# Aedes aegypti 5574515, Phosphate carrier protein, mitochondrial

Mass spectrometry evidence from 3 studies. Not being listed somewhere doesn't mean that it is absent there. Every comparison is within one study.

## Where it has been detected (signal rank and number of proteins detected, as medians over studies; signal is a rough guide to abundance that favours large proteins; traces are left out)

- testis (Aedes aegypti with Wolbachia pipientis) | no. 140 of 2400 (1 study)
- embryo (Aedes aegypti with Wolbachia pipientis) | no. 130 of 1000 (1 study)
- larva | no. 280 of 860 (1 study)
- Aag-2 cells (Aedes aegypti with Chikungunya virus) | no. 430 of 1300 (1 study)
- Aag-2 cells | no. 480 of 1400 (1 study)